## 13-cis-Retinoic acid

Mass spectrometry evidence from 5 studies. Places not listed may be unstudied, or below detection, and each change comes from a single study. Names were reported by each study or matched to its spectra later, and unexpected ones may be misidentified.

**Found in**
head (Drosophila melanogaster)  1 study
feces (Homo sapiens)  1 study
blood plasma (Homo sapiens)  1 study
amniotic fluid (Homo sapiens)  1 study
CD4+ T cells (Mus musculus)  1 study
feces (microbial community with Homo sapiens)  1 study

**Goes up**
in vitro differentiated CD4+ T cells from wild-type C57BL/6 mice; Th17 conditions vs no added cytokines, wild type: 6.5-fold (n=3)

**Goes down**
feces of infants and young children; age 6 months vs birth: 4.2-fold (n=40)